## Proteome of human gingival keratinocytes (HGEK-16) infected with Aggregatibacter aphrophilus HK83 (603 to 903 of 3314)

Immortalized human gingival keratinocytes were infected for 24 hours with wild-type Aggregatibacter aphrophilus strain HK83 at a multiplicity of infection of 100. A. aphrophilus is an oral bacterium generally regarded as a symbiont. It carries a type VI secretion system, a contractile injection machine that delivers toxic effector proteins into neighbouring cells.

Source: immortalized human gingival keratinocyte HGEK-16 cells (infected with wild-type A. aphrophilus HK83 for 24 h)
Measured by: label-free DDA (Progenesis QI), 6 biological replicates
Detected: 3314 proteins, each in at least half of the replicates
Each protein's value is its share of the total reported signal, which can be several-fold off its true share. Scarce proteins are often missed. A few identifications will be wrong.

HM13 Signal peptide peptidase [Q8TCT9] [0.022%]
PYGB Glycogen phosphorylase, brain form [P11216] [0.022%]
ACTR3 Actin-related protein 3 [P61158] [0.022%]
TMOD3 Tropomodulin-3 [Q9NYL9] [0.022%]
GARS1 Glycine--tRNA ligase [P41250] [0.022%]
RAB11B Ras-related protein Rab-11B [Q15907] [0.022%]
PSMB6 Proteasome subunit beta type-6 [P28072] [0.022%]
FKBP3 Peptidyl-prolyl cis-trans isomerase FKBP3 [Q00688] [0.022%]
HARS1 Histidine--tRNA ligase, cytoplasmic [P12081] [0.022%]
RPL10/RPL10L Large ribosomal subunit protein uL16 [P27635] [0.022%]
LMAN2 Vesicular integral-membrane protein VIP36 [Q12907] [0.021%]
RTCB RNA-splicing ligase RtcB homolog [Q9Y3I0] [0.021%]
TOP1 DNA topoisomerase 1 [P11387] [0.021%]
WARS1 Tryptophan--tRNA ligase, cytoplasmic [P23381] [0.021%]
PAFAH1B1 Platelet-activating factor acetylhydrolase IB subunit beta [P43034] [0.021%]
SNRPD2 Small nuclear ribonucleoprotein Sm D2 [P62316] [0.021%]
DDX17 Probable ATP-dependent RNA helicase DDX17 [Q92841] [0.021%]
SF3A1 Splicing factor 3A subunit 1 [Q15459] [0.021%]
SEPTIN9 Septin-9 [Q9UHD8] [0.021%]
SGTA Small glutamine-rich tetratricopeptide repeat-containing protein alpha [O43765] [0.021%]
DLST Dihydrolipoyllysine-residue succinyltransferase component of 2-oxoglutarate dehydrogenase complex, mitochondrial [P36957] [0.021%]
RAB14 Ras-related protein Rab-14 [P61106] [0.021%]
GOT1 Aspartate aminotransferase, cytoplasmic [P17174] [0.021%]
PYGL Glycogen phosphorylase, liver form [P06737] [0.021%]
GNB2 Guanine nucleotide-binding protein G(I)/G(S)/G(T) subunit beta-2 [P62879] [0.021%]
DLD Dihydrolipoyl dehydrogenase, mitochondrial [P09622] [0.021%]
DARS1 Aspartate--tRNA ligase, cytoplasmic [P14868] [0.021%]
ALCAM CD166 antigen [Q13740] [0.021%]
CD63 CD63 antigen [P08962] [0.021%]
EWSR1 RNA-binding protein EWS [Q01844] [0.021%]
EIF3L Eukaryotic translation initiation factor 3 subunit L [Q9Y262] [0.021%]
COX7A2 Cytochrome c oxidase subunit 7A2, mitochondrial [P14406] [0.021%]
SLC25A24 Mitochondrial adenyl nucleotide antiporter SLC25A24 [Q6NUK1] [0.021%]
ARPC5L Actin-related protein 2/3 complex subunit 5-like protein [Q9BPX5] [0.021%]
PDLIM5 PDZ and LIM domain protein 5 [Q96HC4] [0.02%]
LAMTOR1 Ragulator complex protein LAMTOR1 [Q6IAA8] [0.02%]
HEXB Beta-hexosaminidase subunit beta [P07686] [0.02%]
F8W031 DUF3456 domain-containing protein [0.02%]
ECI2 Enoyl-CoA delta isomerase 2 [O75521] [0.02%]
ATP5F1C ATP synthase F(1) complex subunit gamma, mitochondrial [P36542] [0.02%]
CSTF2 Cleavage stimulation factor subunit 2 [P33240] [0.02%]
SCP2 Non-specific lipid-transfer protein [NLTP_HUMAN] [0.02%]
DNAJB1 DnaJ homolog subfamily B member 1 [P25685] [0.02%]
TSN Translin [Q15631] [0.02%]
PUF60 Poly(U)-binding-splicing factor PUF60 [Q9UHX1] [0.02%]
RUVBL2 RuvB-like 2 [Q9Y230] [0.02%]
RPS15A Small ribosomal subunit protein uS8 [P62244] [0.02%]
CORO1C Coronin-1C [Q9ULV4] [0.02%]
FKBP2 Peptidyl-prolyl cis-trans isomerase FKBP2 [P26885] [0.02%]
APRT Adenine phosphoribosyltransferase [P07741] [0.02%]
BCL2L13 Bcl-2-like protein 13 [Q9BXK5] [0.02%]
KHDRBS1 KH domain-containing, RNA-binding, signal transduction-associated protein 1 [Q07666] [0.02%]
LAMP2 Lysosome-associated membrane glycoprotein 2 [P13473] [0.02%]
SLC25A1 Tricarboxylate transport protein, mitochondrial [P53007] [0.02%]
DYNC1H1 Cytoplasmic dynein 1 heavy chain 1 [Q14204] [0.02%]
COX4I1 Cytochrome c oxidase subunit 4 isoform 1, mitochondrial [P13073] [0.02%]
TFRC Transferrin receptor protein 1 [P02786] [0.02%]
RPRD1B Regulation of nuclear pre-mRNA domain-containing protein 1B [Q9NQG5] [0.02%]
TMPO Lamina-associated polypeptide 2, isoforms beta/gamma [P42167] [0.02%]
COLGALT1 Procollagen galactosyltransferase 1 [Q8NBJ5] [0.02%]
PPP2CB Serine/threonine-protein phosphatase 2A catalytic subunit beta isoform [P62714] [0.02%]
FDFT1 Squalene synthase [P37268] [0.02%]
UBQLN1 Ubiquilin-1 [Q9UMX0] [0.019%]
DNAJA2 DnaJ homolog subfamily A member 2 [O60884] [0.019%]
CAPN1 Calpain-1 catalytic subunit [P07384] [0.019%]
HADH Hydroxyacyl-coenzyme A dehydrogenase, mitochondrial [Q16836] [0.019%]
OAT Ornithine aminotransferase, mitochondrial [P04181] [0.019%]
RBM4 RNA-binding protein 4 [Q9BWF3] [0.019%]
VARS1 Valine--tRNA ligase [P26640] [0.019%]
RCC1 Regulator of chromosome condensation [P18754] [0.019%]
COPA Coatomer subunit alpha [P53621] [0.019%]
ALDH7A1 Alpha-aminoadipic semialdehyde dehydrogenase [P49419] [0.019%]
MX1/CNTRL Interferon-induced GTP-binding protein Mx1 [P20591] [0.019%]
NANS N-acetylneuraminate-9-phosphate synthase [Q9NR45] [0.019%]
CTNND1 Catenin delta-1 [O60716] [0.019%]
STAT1 Signal transducer and activator of transcription 1-alpha/beta [P42224] [0.019%]
SF3B3 Splicing factor 3B subunit 3 [Q15393] [0.019%]
DHCR7 7-dehydrocholesterol reductase [Q9UBM7] [0.019%]
LARS1 Leucine--tRNA ligase, cytoplasmic [Q9P2J5] [0.019%]
BOLA2 BolA-like protein 2 [Q9H3K6] [0.019%]
MARS1 Methionine--tRNA ligase, cytoplasmic [P56192] [0.019%]
IL1RN Interleukin-1 receptor antagonist protein [P18510] [0.019%]
CYC1 Cytochrome c1, heme protein, mitochondrial [P08574] [0.019%]
SNX29 Sorting nexin-29 [Q8TEQ0] [0.019%]
STAM Signal transducing adapter molecule 1 [Q92783] [0.019%]
SUPT16H FACT complex subunit SPT16 [Q9Y5B9] [0.018%]
H1-0 Histone H1.0 [P07305] [0.018%]
ACP1 Low molecular weight phosphotyrosine protein phosphatase [P24666] [0.018%]
GPD2 Glycerol-3-phosphate dehydrogenase, mitochondrial [P43304] [0.018%]
ACOT7 Cytosolic acyl coenzyme A thioester hydrolase [O00154] [0.018%]
FEN1 Flap endonuclease 1 [P39748] [0.018%]
NEDD8-MDP1 NEDD8-MDP1 readthrough [S4R3E9] [0.018%]
UGP2 UTP--glucose-1-phosphate uridylyltransferase [Q16851] [0.018%]
IPO5 Importin-5 [O00410] [0.018%]
LRRC47 Leucine-rich repeat-containing protein 47 [Q8N1G4] [0.018%]
UCHL1 Ubiquitin carboxyl-terminal hydrolase isozyme L1 [P09936] [0.018%]
DPP3 Dipeptidyl peptidase 3 [Q9NY33] [0.018%]
DDX1 ATP-dependent RNA helicase DDX1 [Q92499] [0.018%]
CBX5 Chromobox protein homolog 5 [P45973] [0.018%]
EHD1 EH domain-containing protein 1 [Q9H4M9] [0.018%]
TRAP1 Heat shock protein 75 kDa, mitochondrial [Q12931] [0.018%]
PDCD6IP Programmed cell death 6-interacting protein [Q8WUM4] [0.018%]
ADIRF Adipogenesis regulatory factor [Q15847] [0.018%]
COPB1 Coatomer subunit beta [P53618] [0.018%]
GSPT1 Eukaryotic peptide chain release factor GTP-binding subunit ERF3A [H3BR35] [0.018%]
PSMB2 Proteasome subunit beta type-2 [P49721] [0.018%]
CSRP1 Cysteine and glycine-rich protein 1 [P21291] [0.018%]
PPP2R2A Serine/threonine-protein phosphatase 2A 55 kDa regulatory subunit B alpha isoform [P63151] [0.018%]
CYB5R3 NADH-cytochrome b5 reductase 3 [P00387] [0.018%]
RAB1B Ras-related protein Rab-1B [Q9H0U4] [0.018%]
ETF1 Eukaryotic peptide chain release factor subunit 1 [P62495] [0.018%]
LONP1 Lon protease homolog, mitochondrial [P36776] [0.018%]
SRI Sorcin [P30626] [0.018%]
LDLR Low-density lipoprotein receptor [P01130] [0.018%]
IDI1 Isopentenyl-diphosphate Delta-isomerase 1 [Q13907] [0.018%]
NAMPT Nicotinamide phosphoribosyltransferase [P43490] [0.018%]
PITPNB Phosphatidylinositol transfer protein beta isoform [P48739] [0.018%]
SHMT2 Serine hydroxymethyltransferase, mitochondrial [P34897] [0.018%]
DNAJA1 DnaJ homolog subfamily A member 1 [P31689] [0.017%]
COPS8 COP9 signalosome complex subunit 8 [Q99627] [0.017%]
RAB5C Ras-related protein Rab-5C [P51148] [0.017%]
CTNNB1 Catenin beta-1 [P35222] [0.017%]
NAPA Alpha-soluble NSF attachment protein [P54920] [0.017%]
NOP58 Nucleolar protein 58 [Q9Y2X3] [0.017%]
AKR1C3 Aldo-keto reductase family 1 member C3 [P42330] [0.017%]
STT3A Dolichyl-diphosphooligosaccharide--protein glycosyltransferase subunit STT3A [P46977] [0.017%]
PABPC4 Polyadenylate-binding protein 4 [Q13310] [0.017%]
VPS4B Vacuolar protein sorting-associated protein 4B [O75351] [0.017%]
AK1 Adenylate kinase isoenzyme 1 [P00568] [0.017%]
PTGES Prostaglandin E synthase [O14684] [0.017%]
SORD Sorbitol dehydrogenase [Q00796] [0.017%]
EIF3F Eukaryotic translation initiation factor 3 subunit F [O00303] [0.017%]
PSMC4 26S proteasome regulatory subunit 6B [P43686] [0.017%]
USP5 Ubiquitin carboxyl-terminal hydrolase 5 [P45974] [0.017%]
UQCRFS1 Cytochrome b-c1 complex subunit Rieske, mitochondrial [P47985] [0.017%]
LTA4H Leukotriene A-4 hydrolase [P09960] [0.017%]
UBAP2L Ubiquitin-associated protein 2-like [Q14157] [0.017%]
RPL18A Large ribosomal subunit protein eL20 [Q02543] [0.017%]
PPP3R1/PPP3R2 Calcineurin subunit B type 1 [P63098] [0.017%]
CAD Multifunctional protein CAD [P27708] [0.017%]
SLC38A2 Sodium-coupled neutral amino acid symporter 2 [Q96QD8] [0.017%]
SND1/UBR4 Staphylococcal nuclease domain-containing protein 1 [Q7KZF4] [0.017%]
SRSF6 Serine/arginine-rich splicing factor 6 [Q13247] [0.017%]
ANXA11 Annexin A11 [P50995] [0.017%]
SNRPC U1 small nuclear ribonucleoprotein C [P09234] [0.017%]
VBP1 Prefoldin subunit 3 [P61758] [0.016%]
MARCKSL1 MARCKS-related protein [P49006] [0.016%]
TTLL12 Tubulin--tyrosine ligase-like protein 12 [Q14166] [0.016%]
MYCBP c-Myc-binding protein [Q99417] [0.016%]
RHOC Rho-related GTP-binding protein RhoC [P08134] [0.016%]
CMPK1 UMP-CMP kinase [P30085] [0.016%]
TECR Very-long-chain enoyl-CoA reductase [Q9NZ01] [0.016%]
TLN1 Talin-1 [Q9Y490] [0.016%]
BZW1 Basic leucine zipper and W2 domain-containing protein 1 [BZW1_HUMAN] [0.016%]
RUVBL1 RuvB-like 1 [Q9Y265] [0.016%]
ANP32B Acidic leucine-rich nuclear phosphoprotein 32 family member B [Q92688] [0.016%]
PSMD1 26S proteasome non-ATPase regulatory subunit 1 [Q99460] [0.016%]
HSD17B4 Peroxisomal multifunctional enzyme type 2 [P51659] [0.016%]
SPTLC1 Serine palmitoyltransferase 1 [O15269] [0.016%]
PFDN1 Prefoldin subunit 1 [O60925] [0.016%]
UCHL5 Ubiquitin carboxyl-terminal hydrolase isozyme L5 [Q9Y5K5] [0.016%]
PNP Purine nucleoside phosphorylase [P00491] [0.016%]
FARSB Phenylalanine--tRNA ligase beta subunit [Q9NSD9] [0.016%]
STX7 Syntaxin-7 [O15400] [0.016%]
SARS1 Serine--tRNA ligase, cytoplasmic [P49591] [0.016%]
NPC2 NPC intracellular cholesterol transporter 2 [P61916] [0.016%]
PBDC1 Protein PBDC1 [Q9BVG4] [0.016%]
PRMT1/PRMT8 Protein arginine N-methyltransferase 1 [Q99873] [0.016%]
USP14 Ubiquitin carboxyl-terminal hydrolase 14 [P54578] [0.016%]
ARPC4 Actin-related protein 2/3 complex subunit 4 [P59998] [0.016%]
IGF2BP3 Insulin-like growth factor 2 mRNA-binding protein 3 [O00425] [0.016%]
EIF4A3 Eukaryotic initiation factor 4A-III [P38919] [0.016%]
OGDH/OGDHL 2-oxoglutarate dehydrogenase complex component E1 [Q02218] [0.016%]
PFDN4 Prefoldin subunit 4 [Q9NQP4] [0.016%]
TMED2 Transmembrane emp24 domain-containing protein 2 [Q15363] [0.016%]
LMNB2 Lamin-B2 [Q03252] [0.016%]
G3BP2 Ras GTPase-activating protein-binding protein 2 [Q9UN86] [0.016%]
PARP1 Poly [ADP-ribose] polymerase 1 [P09874] [0.016%]
EIF3D Eukaryotic translation initiation factor 3 subunit D [O15371] [0.016%]
ANP32E Acidic leucine-rich nuclear phosphoprotein 32 family member E [Q9BTT0] [0.016%]
PAK2 Serine/threonine-protein kinase PAK 2 [Q13177] [0.016%]
NUCB1 Nucleobindin-1 [Q02818] [0.016%]
LRRFIP1 Leucine-rich repeat flightless-interacting protein 1 [Q32MZ4] [0.016%]
FUBP3 Far upstream element-binding protein 3 [Q96I24] [0.015%]
UBE2V2 Ubiquitin-conjugating enzyme E2 variant 2 [Q15819] [0.015%]
EPHA2 Ephrin type-A receptor 2 [P29317] [0.015%]
BAG3 BAG family molecular chaperone regulator 3 [O95817] [0.015%]
BLVRB Flavin reductase (NADPH) [P30043] [0.015%]
SDHA Succinate dehydrogenase [ubiquinone] flavoprotein subunit, mitochondrial [P31040] [0.015%]
ATP1B1 Sodium/potassium-transporting ATPase subunit beta-1 [P05026] [0.015%]
EIF1AX/EIF1AY Eukaryotic translation initiation factor 1A, X-chromosomal [P47813] [0.015%]
MCM5 DNA replication licensing factor MCM5 [P33992] [0.015%]
UGGT1 UDP-glucose:glycoprotein glucosyltransferase 1 [Q9NYU2] [0.015%]
PSME3 Proteasome activator complex subunit 3 [P61289] [0.015%]
UFM1 Ubiquitin-fold modifier 1 [P61960] [0.015%]
ACAT1/CCDC87 Acetyl-CoA acetyltransferase, mitochondrial [P24752] [0.015%]
XPO1 Exportin-1 [O14980] [0.015%]
NSUN2 RNA cytosine C(5)-methyltransferase NSUN2 [Q08J23] [0.015%]
AKR1A1 Aldo-keto reductase family 1 member A1 [P14550] [0.015%]
RAP1GDS1 Rap1 GTPase-GDP dissociation stimulator 1 [P52306] [0.015%]
PRMT5 Protein arginine N-methyltransferase 5 [O14744] [0.015%]
PSMC5 26S proteasome regulatory subunit 8 [P62195] [0.015%]
PSMD12 26S proteasome non-ATPase regulatory subunit 12 [O00232] [0.015%]
CSDE1 Cold shock domain-containing protein E1 [O75534] [0.015%]
PSMD2 26S proteasome non-ATPase regulatory subunit 2 [Q13200] [0.015%]
SRSF11 Serine/arginine-rich splicing factor 11 [Q05519] [0.015%]
ACAA2 3-ketoacyl-CoA thiolase, mitochondrial [P42765] [0.015%]
LAP3 Cytosol aminopeptidase [P28838] [0.015%]
GRPEL1 GrpE protein homolog 1, mitochondrial [Q9HAV7] [0.015%]
ADJ80_08530 DNA-binding protein [A0A0K1N404] from Aggregatibacter aphrophilus [0.015%]
ATP6V1B2 V-type proton ATPase subunit B, brain isoform [P21281] [0.015%]
TACSTD2 Tumor-associated calcium signal transducer 2 [P09758] [0.015%]
GCSH Glycine cleavage system H protein, mitochondrial [P23434] [0.015%]
TWF1 Twinfilin-1 [Q12792] [0.015%]
ANXA6 Annexin A6 [P08133] [0.015%]
RAE1 mRNA export factor RAE1 [P78406] [0.015%]
CAPN2 Calpain-2 catalytic subunit [P17655] [0.014%]
CACYBP Calcyclin-binding protein [Q9HB71] [0.014%]
HNRNPUL2 Heterogeneous nuclear ribonucleoprotein U-like protein 2 [Q1KMD3] [0.014%]
IARS1 Isoleucine--tRNA ligase, cytoplasmic [P41252] [0.014%]
EBP 3-beta-hydroxysteroid-Delta(8),Delta(7)-isomerase [Q15125] [0.014%]
RBMX RNA-binding motif protein, X chromosome [P38159] [0.014%]
DFFA DNA fragmentation factor subunit alpha [O00273] [0.014%]
HMGB2 High mobility group protein B2 [P26583] [0.014%]
CD81 CD81 antigen [P60033] [0.014%]
SARNP SAP domain-containing ribonucleoprotein [F8VZQ9] [0.014%]
SNRPA1 U2 small nuclear ribonucleoprotein A' [P09661] [0.014%]
GCLC Glutamate--cysteine ligase catalytic subunit [P48506] [0.014%]
DHX15 ATP-dependent RNA helicase DHX15 [O43143] [0.014%]
SF3B1 Splicing factor 3B subunit 1 [O75533] [0.014%]
HK1 Hexokinase-1 [P19367] [0.014%]
ANXA8L1 Annexin A8-like protein 1 [Q5VT79] [0.014%]
LETM1 Mitochondrial proton/calcium exchanger protein [O95202] [0.014%]
LAD1 Ladinin-1 [O00515] [0.014%]
ACO2 Aconitate hydratase, mitochondrial [Q99798] [0.014%]
RPL29 Large ribosomal subunit protein eL29 [P47914] [0.014%]
TXNL1 Thioredoxin-like protein 1 [O43396] [0.014%]
CPNE1 Copine-1 [Q99829] [0.014%]
PEF1 Peflin [Q9UBV8] [0.014%]
DYNC1I2 Cytoplasmic dynein 1 intermediate chain 2 [Q13409] [0.014%]
MCM3 DNA replication licensing factor MCM3 [P25205] [0.014%]
SLC16A1 Monocarboxylate transporter 1 [P53985] [0.014%]
ITGA2 Integrin alpha-2 [P17301] [0.014%]
DPYSL2 Dihydropyrimidinase-related protein 2 [Q16555] [0.014%]
SEPTIN7 Septin-7 [Q16181] [0.014%]
FKBP5 Peptidyl-prolyl cis-trans isomerase FKBP5 [Q13451] [0.014%]
DDOST Dolichyl-diphosphooligosaccharide--protein glycosyltransferase 48 kDa subunit [P39656] [0.014%]
ITGA5 Integrin alpha-5 [P08648] [0.014%]
NIT2 Omega-amidase NIT2 [Q9NQR4] [0.014%]
RTRAF RNA transcription, translation and transport factor protein [Q9Y224] [0.014%]
RAB18 Ras-related protein Rab-18 [Q9NP72] [0.014%]
VPS26A Vacuolar protein sorting-associated protein 26A [O75436] [0.014%]
RPL30 60S ribosomal protein L30 [E5RI99] [0.014%]
HMGCS1 Hydroxymethylglutaryl-CoA synthase, cytoplasmic [Q01581] [0.014%]
EGFR Epidermal growth factor receptor [P00533] [0.014%]
ATP6V1A V-type proton ATPase catalytic subunit A [P38606] [0.014%]
RHOA Transforming protein RhoA [P61586] [0.014%]
PGRMC2 Membrane-associated progesterone receptor component 2 [O15173] [0.014%]
ECI1 Enoyl-CoA delta isomerase 1, mitochondrial [P42126] [0.014%]
BTF3L4 Transcription factor BTF3 homolog 4 [Q96K17] [0.014%]
NUCKS1 Nuclear ubiquitous casein and cyclin-dependent kinase substrate 1 [Q9H1E3] [0.014%]
AHSA1 Activator of 90 kDa heat shock protein ATPase homolog 1 [O95433] [0.014%]
YAP1 Transcriptional coactivator YAP1 [P46937] [0.014%]
PPM1G Protein phosphatase 1G [O15355] [0.014%]
DAD1 Dolichyl-diphosphooligosaccharide--protein glycosyltransferase subunit DAD1 [P61803] [0.013%]
LRPPRC Leucine-rich PPR motif-containing protein, mitochondrial [P42704] [0.013%]
IMMT MICOS complex subunit MIC60 [Q16891] [0.013%]
SRSF9 Serine/arginine-rich splicing factor 9 [Q13242] [0.013%]
SAE1 SUMO-activating enzyme subunit 1 [Q9UBE0] [0.013%]
HSD17B12 Very-long-chain 3-oxoacyl-CoA reductase [Q53GQ0] [0.013%]
MT-CO2 Cytochrome c oxidase subunit 2 [P00403] [0.013%]
SSBP1 Single-stranded DNA-binding protein, mitochondrial [Q04837] [0.013%]
PSMD11 26S proteasome non-ATPase regulatory subunit 11 [O00231] [0.013%]
TAF15 TATA-binding protein-associated factor 2N [Q92804] [0.013%]
RPA2 Replication protein A 32 kDa subunit [P15927] [0.013%]
EMD Emerin [P50402] [0.013%]
PSMB5 Proteasome subunit beta type-5 [P28074] [0.013%]
BCCIP BRCA2 and CDKN1A-interacting protein [Q9P287] [0.013%]
DYNLL1 Dynein light chain 1, cytoplasmic [P63167] [0.013%]
PSME2 Proteasome activator complex subunit 2 [Q9UL46] [0.013%]
dnaK Chaperone protein DnaK [X2JQJ5] from Aggregatibacter aphrophilus [0.013%]
DNM1L Dynamin-1-like protein [O00429] [0.013%]
TARDBP TAR DNA-binding protein 43 [Q13148] [0.013%]
rpsQ 30S ribosomal protein S17 [A0A0K1N214] from Aggregatibacter aphrophilus [0.013%]
PXN Paxillin [P49023] [0.013%]
TOM1 Target of Myb1 membrane trafficking protein [O60784] [0.013%]
GGCT Gamma-glutamylcyclotransferase [O75223] [0.013%]
UGDH UDP-glucose 6-dehydrogenase [O60701] [0.013%]
KPNA3 Importin subunit alpha-4 [O00505] [0.013%]
NUP62 Nuclear pore glycoprotein p62 [P37198] [0.013%]
PFKP ATP-dependent 6-phosphofructokinase, platelet type [Q01813] [0.013%]
CAST Calpastatin [P20810] [0.013%]
AP1B1 AP-1 complex subunit beta-1 [Q10567] [0.013%]
PSAT1 Phosphoserine aminotransferase [Q9Y617] [0.013%]
EIF3C Eukaryotic translation initiation factor 3 subunit C [Q99613] [0.013%]
EIF3E Eukaryotic translation initiation factor 3 subunit E [P60228] [0.013%]
TNKS1BP1 182 kDa tankyrase-1-binding protein [Q9C0C2] [0.013%]
FKBP9 Peptidyl-prolyl cis-trans isomerase FKBP9 [O95302] [0.013%]
UBXN1 UBX domain-containing protein 1 [Q04323] [0.013%]
CALD1 Caldesmon [Q05682] [0.013%]
AIMP2 Aminoacyl tRNA synthase complex-interacting multifunctional protein 2 [Q13155] [0.013%]